# Npc2 – NPC intracellular cholesterol transporter 2, Cricetulus griseus

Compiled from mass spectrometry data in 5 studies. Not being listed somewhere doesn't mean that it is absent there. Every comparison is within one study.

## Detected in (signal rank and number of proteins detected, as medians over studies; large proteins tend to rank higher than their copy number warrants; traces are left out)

  CHO-K1GS cells [#660 of 4700 (1 study)]
  CHO cells [#330 of 1100 (1 study)]
  CHO-K1 cells [#1500 of 3000 (3 studies, 220 to 2000)]

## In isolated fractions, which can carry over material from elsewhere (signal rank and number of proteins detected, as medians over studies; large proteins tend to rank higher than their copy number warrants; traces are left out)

  CHO cells, culture medium [#400 of 1400 (1 study)]

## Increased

  CHO DP-12 cells in fed-batch suspension culture, day 8; concentrated feed (hyperosmolality) vs control medium addition, day 8: 1.8× (n=4)

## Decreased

  non-antibody-producing CHO-K1GS cells grown in shake-flask culture; stationary phase (168 h) vs exponential growth phase (96 h): 1.9× (n=4)

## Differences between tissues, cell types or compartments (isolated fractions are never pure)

  Cricetulus griseus CHO-K1 cells; small extracellular vesicles vs microvesicles, late death phase: quantified only in EV late death (n=2)